**Small molecules in raw banana pulp (Musa acuminata, Cavendish) by negative-mode LC-MS**

Peeled Cavendish bananas from grocery stores were chopped, freeze-dried and ground, and the powder was profiled by reversed-phase LC-MS in negative ion mode. The method detects mainly organic acids, phenolic acids, nucleosides and sugar derivatives.

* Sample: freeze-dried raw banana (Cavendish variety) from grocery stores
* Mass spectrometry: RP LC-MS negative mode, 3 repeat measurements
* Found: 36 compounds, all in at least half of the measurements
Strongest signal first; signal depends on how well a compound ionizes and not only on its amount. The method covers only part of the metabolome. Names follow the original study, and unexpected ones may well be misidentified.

1. Citric acid
2. Histidine
3. Pyroglutamic acid
4. 1-Kestose
5. Aconitic acid
6. Digalactosylglycerol (tentative)
7. Galactosylglycerol
8. Pantothenic acid
9. 2-Hydroxyisocaproic acid
10. Phosphoethanolamine
11. Abscisic acid
12. Phenylpyruvic acid
13. Inosine
14. 4-Hydroxyphenylpyruvic acid
15. 2-Hydroxy-3-methylvaleric acid
16. NAD+
17. 3-Hydroxyhexanoic acid
18. Ferulic acid
19. Glycerol
20. O-Sulfotyrosine
21. 3-Methyl-2-oxopentanoic acid
22. Xanthosine
23. N-Acetylphenylalanine
24. Vanillic acid
25. 6-Oxopiperidine-2-carboxylic acid
26. 4-Hydroxybenzoic acid
27. Sinapic acid
28. 3-Hydroxyoctanoic acid
29. N-Acetylisoleucine
30. Pantoic acid
31. Octadecenedioic acid
32. N-Acetyltyrosine
33. Octadecadienedioic acid (tentative)
34. N6-Carbamoylthreonyladenosine
35. Octadecanedioic acid
36. FA 20:2

Citric acid dominates the signal, as expected for a fruit where it is among the main organic acids. 1-Kestose, a short fructooligosaccharide, and the plant hormone abscisic acid, which rises during fruit ripening, are also detected.